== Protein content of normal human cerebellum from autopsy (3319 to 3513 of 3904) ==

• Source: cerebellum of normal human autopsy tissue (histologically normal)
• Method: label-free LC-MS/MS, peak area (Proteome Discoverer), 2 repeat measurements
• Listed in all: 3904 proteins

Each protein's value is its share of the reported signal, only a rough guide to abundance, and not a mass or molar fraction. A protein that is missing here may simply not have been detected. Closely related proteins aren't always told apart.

3319. CHMP2A Charged multivesicular body protein 2a [O43633]  4 ppm, seen in 1 of 2
3320. VPS53 Vacuolar protein sorting-associated protein 53 homolog [Q5VIR6]  4 ppm, seen in 1 of 2
3321. ERBIN Erbin [Q96RT1]  4 ppm, seen in 1 of 2
3322. AGRN Agrin [O00468]  4 ppm
3323. GPC1 Glypican-1 [P35052]  4 ppm
3324. CBL E3 ubiquitin-protein ligase CBL [P22681]  4 ppm, seen in 1 of 2
3325. SPIN1 Spindlin-1 [Q9Y657]  4 ppm
3326. SYT11 Synaptotagmin-11 [Q9BT88]  4 ppm, seen in 1 of 2
3327. RNF170 E3 ubiquitin-protein ligase RNF170 [Q96K19]  4 ppm
3328. SAA2 Serum amyloid A-2 protein [P0DJI9]  3.9 ppm, seen in 1 of 2
3329. CREB1 Cyclic AMP-responsive element-binding protein 1 [P16220]  3.9 ppm, seen in 1 of 2
3330. RGPD5 RANBP2-like and GRIP domain-containing protein 5/6 [Q99666]  3.9 ppm
3331. PLCG1 1-phosphatidylinositol 4,5-bisphosphate phosphodiesterase gamma-1 [P19174]  3.9 ppm, seen in 1 of 2
3332. DGKZ Diacylglycerol kinase zeta [Q13574]  3.9 ppm
3333. COMMD3 COMM domain-containing protein 3 [Q9UBI1]  3.9 ppm
3334. TP53I11 Tumor protein p53-inducible protein 11 [O14683]  3.9 ppm, seen in 1 of 2
3335. EPHX2 Bifunctional epoxide hydrolase 2 [P34913]  3.9 ppm, seen in 1 of 2
3336. AGTPBP1 Cytosolic carboxypeptidase 1 [Q9UPW5]  3.9 ppm, seen in 1 of 2
3337. ISY1 Pre-mRNA-splicing factor ISY1 homolog [Q9ULR0]  3.9 ppm, seen in 1 of 2
3338. RABGAP1 Rab GTPase-activating protein 1 [Q9Y3P9]  3.8 ppm
3339. SRP54 Signal recognition particle subunit SRP54 [P61011]  3.8 ppm, seen in 1 of 2
3340. ABCB7 Iron-sulfur clusters transporter ABCB7, mitochondrial [O75027]  3.8 ppm
3341. ENTPD2 Ectonucleoside triphosphate diphosphohydrolase 2 [Q9Y5L3]  3.8 ppm, seen in 1 of 2
3342. CPSF1 Cleavage and polyadenylation specificity factor subunit 1 [Q10570]  3.8 ppm
3343. UNC79 Protein unc-79 homolog [Q9P2D8]  3.8 ppm, seen in 1 of 2
3344. APPL2 DCC-interacting protein 13-beta [Q8NEU8]  3.8 ppm, seen in 1 of 2
3345. WDR91 WD repeat-containing protein 91 [A4D1P6]  3.8 ppm
3346. OSBPL10 Oxysterol-binding protein-related protein 10 [Q9BXB5]  3.8 ppm, seen in 1 of 2
3347. OSBPL11 Oxysterol-binding protein-related protein 11 [Q9BXB4]  3.8 ppm, seen in 1 of 2
3348. CHDH Choline dehydrogenase, mitochondrial [Q8NE62]  3.8 ppm
3349. EIF2S2 Eukaryotic translation initiation factor 2 subunit 2 [P20042]  3.8 ppm, seen in 1 of 2
3350. NMT2 Glycylpeptide N-tetradecanoyltransferase 2 [O60551]  3.8 ppm
3351. SEC16A Protein transport protein Sec16A [O15027]  3.8 ppm
3352. PAK5 Serine/threonine-protein kinase PAK 5 [Q9P286]  3.8 ppm, seen in 1 of 2
3353. BCS1L Mitochondrial chaperone BCS1 [Q9Y276]  3.8 ppm, seen in 1 of 2
3354. WIPF2 WAS/WASL-interacting protein family member 2 [Q8TF74]  3.7 ppm, seen in 1 of 2
3355. FAM171A2 Protein FAM171A2 [A8MVW0]  3.7 ppm, seen in 1 of 2
3356. CRELD1 Protein disulfide isomerase CRELD1 [Q96HD1]  3.7 ppm
3357. TBCC Tubulin-specific chaperone C [Q15814]  3.7 ppm, seen in 1 of 2
3358. SCAMP3 Secretory carrier-associated membrane protein 3 [O14828]  3.7 ppm, seen in 1 of 2
3359. GRIN1 Glutamate receptor ionotropic, NMDA 1 [Q05586]  3.7 ppm, seen in 1 of 2
3360. SMNDC1 Survival of motor neuron-related-splicing factor 30 [O75940]  3.7 ppm, seen in 1 of 2
3361. MAIP1 m-AAA protease-interacting protein 1, mitochondrial [Q8WWC4]  3.7 ppm, seen in 1 of 2
3362. PPP4R3A Serine/threonine-protein phosphatase 4 regulatory subunit 3A [Q6IN85]  3.7 ppm
3363. TJP1 Tight junction protein 1 [Q07157]  3.7 ppm, seen in 1 of 2
3364. SLC9A1 Sodium/hydrogen exchanger 1 [P19634]  3.7 ppm
3365. APBA1 Amyloid-beta A4 precursor protein-binding family A member 1 [Q02410]  3.7 ppm, seen in 1 of 2
3366. NIT1 Deaminated glutathione amidase [Q86X76]  3.7 ppm
3367. NEK9 Serine/threonine-protein kinase Nek9 [Q8TD19]  3.7 ppm
3368. SUPT6H Transcription elongation factor SPT6 [Q7KZ85]  3.7 ppm
3369. SDCBP Syntenin-1 [O00560]  3.7 ppm, seen in 1 of 2
3370. UPF2 Regulator of nonsense transcripts 2 [Q9HAU5]  3.7 ppm
3371. DDX50 ATP-dependent RNA helicase DDX50 [Q9BQ39]  3.6 ppm, seen in 1 of 2
3372. EPN2 Epsin-2 [O95208]  3.6 ppm, seen in 1 of 2
3373. ATL3 Atlastin-3 [Q6DD88]  3.6 ppm
3374. PRPF4 U4/U6 small nuclear ribonucleoprotein Prp4 [O43172]  3.6 ppm, seen in 1 of 2
3375. TBPL1 TATA box-binding protein-like 1 [P62380]  3.6 ppm
3376. MYO19 Unconventional myosin-XIX [Q96H55]  3.6 ppm, seen in 1 of 2
3377. MCM2 DNA replication licensing factor MCM2 [P49736]  3.6 ppm, seen in 1 of 2
3378. ACACA Acetyl-CoA carboxylase 1 [Q13085]  3.6 ppm, seen in 1 of 2
3379. AKT2 RAC-beta serine/threonine-protein kinase [P31751]  3.6 ppm, seen in 1 of 2
3380. PATJ InaD-like protein [Q8NI35]  3.6 ppm, seen in 1 of 2
3381. COMTD1 Catechol O-methyltransferase domain-containing protein 1 [Q86VU5]  3.6 ppm, seen in 1 of 2
3382. PARS2 Probable proline--tRNA ligase, mitochondrial [Q7L3T8]  3.6 ppm
3383. LBR Delta(14)-sterol reductase LBR [Q14739]  3.6 ppm, seen in 1 of 2
3384. YARS2 Tyrosine--tRNA ligase, mitochondrial [Q9Y2Z4]  3.6 ppm
3385. CPT2 Carnitine O-palmitoyltransferase 2, mitochondrial [P23786]  3.6 ppm
3386. KATNB1 Katanin p80 WD40 repeat-containing subunit B1 [Q9BVA0]  3.6 ppm, seen in 1 of 2
3387. VIPAS39 Spermatogenesis-defective protein 39 homolog [Q9H9C1]  3.6 ppm
3388. MAGED2 Melanoma-associated antigen D2 [Q9UNF1]  3.6 ppm
3389. CDC42BPA Serine/threonine-protein kinase MRCK alpha [Q5VT25]  3.6 ppm
3390. GAPVD1 GTPase-activating protein and VPS9 domain-containing protein 1 [Q14C86]  3.6 ppm
3391. SMPDL3B Acid sphingomyelinase-like phosphodiesterase 3b [Q92485]  3.5 ppm, seen in 1 of 2
3392. VASP Vasodilator-stimulated phosphoprotein [P50552]  3.5 ppm
3393. NXF1 Nuclear RNA export factor 1 [Q9UBU9]  3.5 ppm, seen in 1 of 2
3394. PLCB3 1-phosphatidylinositol 4,5-bisphosphate phosphodiesterase beta-3 [Q01970]  3.5 ppm
3395. HPF1 Histone PARylation factor 1 [Q9NWY4]  3.5 ppm
3396. SUSD2 Sushi domain-containing protein 2 [Q9UGT4]  3.5 ppm, seen in 1 of 2
3397. TUSC3 Dolichyl-diphosphooligosaccharide--protein glycosyltransferase subunit TUSC3 [Q13454]  3.5 ppm, seen in 1 of 2
3398. THOC6 THO complex subunit 6 [Q86W42]  3.5 ppm, seen in 1 of 2
3399. AP1S1 AP-1 complex subunit sigma-1A [P61966]  3.5 ppm, seen in 1 of 2
3400. RBM15 RNA-binding protein 15 [Q96T37]  3.5 ppm, seen in 1 of 2
3401. GET4 Golgi to ER traffic protein 4 homolog [Q7L5D6]  3.5 ppm
3402. TYK2 Non-receptor tyrosine-protein kinase TYK2 [P29597]  3.5 ppm
3403. KIFBP KIF-binding protein [Q96EK5]  3.5 ppm, seen in 1 of 2
3404. AAMP Angio-associated migratory cell protein [Q13685]  3.5 ppm
3405. CWC27 Spliceosome-associated protein CWC27 homolog [Q6UX04]  3.5 ppm, seen in 1 of 2
3406. DYNLRB1 Dynein light chain roadblock-type 1 [Q9NP97]  3.5 ppm
3407. PRPF31 U4/U6 small nuclear ribonucleoprotein Prp31 [Q8WWY3]  3.5 ppm
3408. PRMT8 Protein arginine N-methyltransferase 8 [Q9NR22]  3.5 ppm, seen in 1 of 2
3409. DNAJC7 DnaJ homolog subfamily C member 7 [Q99615]  3.4 ppm, seen in 1 of 2
3410. KIFAP3 Kinesin-associated protein 3 [Q92845]  3.4 ppm
3411. KCNJ10 ATP-sensitive inward rectifier potassium channel 10 [P78508]  3.4 ppm, seen in 1 of 2
3412. GDF6 Growth/differentiation factor 6 [Q6KF10]  3.4 ppm, seen in 1 of 2
3413. PPP1R2 Protein phosphatase inhibitor 2 [P41236]  3.4 ppm, seen in 1 of 2
3414. TOP2A DNA topoisomerase 2-alpha [P11388]  3.4 ppm, seen in 1 of 2
3415. NOS1 Nitric oxide synthase 1 [P29475]  3.4 ppm
3416. TSC22D2 TSC22 domain family protein 2 [O75157]  3.4 ppm
3417. FAF1 FAS-associated factor 1 [Q9UNN5]  3.4 ppm, seen in 1 of 2
3418. FAM171A1 Protein FAM171A1 [Q5VUB5]  3.4 ppm, seen in 1 of 2
3419. SCRIB Protein scribble homolog [Q14160]  3.4 ppm, seen in 1 of 2
3420. IAH1 Isoamyl acetate-hydrolyzing esterase 1 homolog [Q2TAA2]  3.4 ppm, seen in 1 of 2
3421. HDHD5 Haloacid dehalogenase-like hydrolase domain-containing 5 [Q9BXW7]  3.4 ppm, seen in 1 of 2
3422. AGPAT1 1-acyl-sn-glycerol-3-phosphate acyltransferase alpha [Q99943]  3.4 ppm
3423. EIF4G3 Eukaryotic translation initiation factor 4 gamma 3 [O43432]  3.4 ppm
3424. FYTTD1 UAP56-interacting factor [Q96QD9]  3.4 ppm, seen in 1 of 2
3425. XPO5 Exportin-5 [Q9HAV4]  3.4 ppm, seen in 1 of 2
3426. VSIR V-type immunoglobulin domain-containing suppressor of T-cell activation [Q9H7M9]  3.4 ppm, seen in 1 of 2
3427. RNMT mRNA cap guanine-N(7) methyltransferase [O43148]  3.4 ppm
3428. MEGF8 Multiple epidermal growth factor-like domains protein 8 [Q7Z7M0]  3.4 ppm, seen in 1 of 2
3429. LGR5 Leucine-rich repeat-containing G-protein coupled receptor 5 [O75473]  3.3 ppm
3430. AKT1 RAC-alpha serine/threonine-protein kinase [P31749]  3.3 ppm, seen in 1 of 2
3431. DDX47 Probable ATP-dependent RNA helicase DDX47 [Q9H0S4]  3.3 ppm
3432. NRBP2 Nuclear receptor-binding protein 2 [Q9NSY0]  3.3 ppm
3433. PDE12 2',5'-phosphodiesterase 12 [Q6L8Q7]  3.3 ppm, seen in 1 of 2
3434. DLGAP3 Disks large-associated protein 3 [O95886]  3.3 ppm, seen in 1 of 2
3435. CCDC22 Coiled-coil domain-containing protein 22 [O60826]  3.3 ppm
3436. ACSS2 Acetyl-coenzyme A synthetase, cytoplasmic [Q9NR19]  3.3 ppm
3437. ZPR1 Zinc finger protein ZPR1 [O75312]  3.3 ppm
3438. PTDSS2 Phosphatidylserine synthase 2 [Q9BVG9]  3.3 ppm, seen in 1 of 2
3439. IQSEC3 IQ motif and SEC7 domain-containing protein 3 [Q9UPP2]  3.2 ppm
3440. CLCC1 Chloride channel CLIC-like protein 1 [Q96S66]  3.2 ppm, seen in 1 of 2
3441. MAP2K7 Dual specificity mitogen-activated protein kinase kinase 7 [O14733]  3.2 ppm, seen in 1 of 2
3442. EIF4E2 Eukaryotic translation initiation factor 4E type 2 [O60573]  3.2 ppm
3443. USP15 Ubiquitin carboxyl-terminal hydrolase 15 [Q9Y4E8]  3.2 ppm
3444. QNG1 Queuosine 5'-phosphate N-glycosylase/hydrolase [Q5T6V5]  3.2 ppm
3445. FMNL1 Formin-like protein 1 [O95466]  3.2 ppm
3446. DCTN5 Dynactin subunit 5 [Q9BTE1]  3.2 ppm
3447. CCDC12 Coiled-coil domain-containing protein 12 [Q8WUD4]  3.2 ppm, seen in 1 of 2
3448. LETMD1 LETM1 domain-containing protein 1 [Q6P1Q0]  3.2 ppm
3449. ABHD14B Putative protein-lysine deacylase ABHD14B [Q96IU4]  3.2 ppm, seen in 1 of 2
3450. TRAPPC4 Trafficking protein particle complex subunit 4 [Q9Y296]  3.2 ppm, seen in 1 of 2
3451. DNAH8 Dynein axonemal heavy chain 8 [Q96JB1]  3.2 ppm, seen in 1 of 2
3452. FAM120C Constitutive coactivator of PPAR-gamma-like protein 2 [Q9NX05]  3.2 ppm
3453. MEAK7 MTOR-associated protein MEAK7 [Q6P9B6]  3.2 ppm, seen in 1 of 2
3454. RETREG2 Reticulophagy regulator 2 [Q8NC44]  3.2 ppm
3455. ARL15 ADP-ribosylation factor-like protein 15 [Q9NXU5]  3.2 ppm, seen in 1 of 2
3456. BCAM Basal cell adhesion molecule [P50895]  3.2 ppm
3457. ACBD5 Acyl-CoA-binding domain-containing protein 5 [Q5T8D3]  3.2 ppm
3458. IRF2BP1 Interferon regulatory factor 2-binding protein 1 [Q8IU81]  3.2 ppm
3459. PADI1 Protein-arginine deiminase type-1 [Q9ULC6]  3.2 ppm, seen in 1 of 2
3460. PADI4 Protein-arginine deiminase type-4 [Q9UM07]  3.2 ppm, seen in 1 of 2
3461. SPP1 Osteopontin [P10451]  3.2 ppm, seen in 1 of 2
3462. AQR RNA helicase aquarius [O60306]  3.1 ppm
3463. EPHA4 Ephrin type-A receptor 4 [P54764]  3.1 ppm, seen in 1 of 2
3464. GBA1 Lysosomal acid glucosylceramidase [P04062]  3.1 ppm, seen in 1 of 2
3465. DYRK4 Dual specificity tyrosine-phosphorylation-regulated kinase 4 [Q9NR20]  3.1 ppm, seen in 1 of 2
3466. GGT5 Glutathione hydrolase 5 proenzyme [P36269]  3.1 ppm
3467. VPS39 Vam6/Vps39-like protein [Q96JC1]  3.1 ppm, seen in 1 of 2
3468. DCAKD Dephospho-CoA kinase domain-containing protein [Q8WVC6]  3.1 ppm, seen in 1 of 2
3469. SLC25A24 Mitochondrial adenyl nucleotide antiporter SLC25A24 [Q6NUK1]  3.1 ppm, seen in 1 of 2
3470. CARS2 Probable cysteine--tRNA ligase, mitochondrial [Q9HA77]  3.1 ppm, seen in 1 of 2
3471. ANKRD44 Serine/threonine-protein phosphatase 6 regulatory ankyrin repeat subunit B [Q8N8A2]  3.1 ppm
3472. RASA1 Ras GTPase-activating protein 1 [P20936]  3.1 ppm
3473. FNTA Protein farnesyltransferase/geranylgeranyltransferase type-1 subunit alpha [P49354]  3.1 ppm
3474. FHOD1 FH1/FH2 domain-containing protein 1 [Q9Y613]  3 ppm, seen in 1 of 2
3475. MICU1 Calcium uptake protein 1, mitochondrial [Q9BPX6]  3 ppm
3476. TRAPPC11 Trafficking protein particle complex subunit 11 [Q7Z392]  3 ppm
3477. LZIC Protein LZIC [Q8WZA0]  3 ppm, seen in 1 of 2
3478. DAAM2 Disheveled-associated activator of morphogenesis 2 [Q86T65]  3 ppm, seen in 1 of 2
3479. POLDIP3 Polymerase delta-interacting protein 3 [Q9BY77]  3 ppm
3480. ELMO1 Engulfment and cell motility protein 1 [Q92556]  3 ppm
3481. EIF3G Eukaryotic translation initiation factor 3 subunit G [O75821]  2.9 ppm, seen in 1 of 2
3482. CDIPT CDP-diacylglycerol--inositol 3-phosphatidyltransferase [O14735]  2.9 ppm, seen in 1 of 2
3483. TTC9B Tetratricopeptide repeat protein 9B [Q8N6N2]  2.9 ppm, seen in 1 of 2
3484. EMC3 ER membrane protein complex subunit 3 [Q9P0I2]  2.9 ppm, seen in 1 of 2
3485. UMPS Uridine 5'-monophosphate synthase [P11172]  2.9 ppm
3486. PIP4K2C Phosphatidylinositol 5-phosphate 4-kinase type-2 gamma [Q8TBX8]  2.9 ppm, seen in 1 of 2
3487. WIPI2 WD repeat domain phosphoinositide-interacting protein 2 [Q9Y4P8]  2.9 ppm, seen in 1 of 2
3488. RAB27B Ras-related protein Rab-27B [O00194]  2.9 ppm, seen in 1 of 2
3489. RAB27A Ras-related protein Rab-27A [P51159]  2.9 ppm, seen in 1 of 2
3490. NLGN1 Neuroligin-1 [Q8N2Q7]  2.9 ppm, seen in 1 of 2
3491. MTOR Serine/threonine-protein kinase mTOR [P42345]  2.9 ppm
3492. GPRC5B G-protein coupled receptor family C group 5 member B [Q9NZH0]  2.9 ppm, seen in 1 of 2
3493. TMEM94 Transmembrane protein 94 [Q12767]  2.9 ppm, seen in 1 of 2
3494. FBXO6 F-box only protein 6 [Q9NRD1]  2.9 ppm, seen in 1 of 2
3495. FBXO44 F-box only protein 44 [Q9H4M3]  2.9 ppm, seen in 1 of 2
3496. HEXB Beta-hexosaminidase subunit beta [P07686]  2.9 ppm
3497. ASPHD2 Aspartate beta-hydroxylase domain-containing protein 2 [Q6ICH7]  2.9 ppm
3498. DDX24 ATP-dependent RNA helicase DDX24 [Q9GZR7]  2.9 ppm
3499. RPS24 Small ribosomal subunit protein eS24 [P62847]  2.9 ppm, seen in 1 of 2
3500. ADAM11 Disintegrin and metalloproteinase domain-containing protein 11 [O75078]  2.9 ppm
3501. IPO9 Importin-9 [Q96P70]  2.9 ppm
3502. DIDO1 Death-inducer obliterator 1 [Q9BTC0]  2.9 ppm
3503. QRICH1 Transcriptional regulator QRICH1 [Q2TAL8]  2.9 ppm, seen in 1 of 2
3504. ILK Scaffold protein ILK [Q13418]  2.9 ppm, seen in 1 of 2
3505. GRM3 Metabotropic glutamate receptor 3 [Q14832]  2.9 ppm, seen in 1 of 2
3506. SELENOF Selenoprotein F [O60613]  2.9 ppm, seen in 1 of 2
3507. ERMP1 Endoplasmic reticulum metallopeptidase 1 [Q7Z2K6]  2.9 ppm
3508. EHD4 EH domain-containing protein 4 [Q9H223]  2.8 ppm
3509. NUDCD1 NudC domain-containing protein 1 [Q96RS6]  2.8 ppm
3510. PCDH7 Protocadherin-7 [O60245]  2.8 ppm, seen in 1 of 2
3511. TRPM3 Transient receptor potential cation channel subfamily M member 3 [Q9HCF6]  2.8 ppm, seen in 1 of 2
3512. NAA50 N-alpha-acetyltransferase 50 [Q9GZZ1]  2.8 ppm, seen in 1 of 2
3513. ITGAM Integrin alpha-M [P11215]  2.8 ppm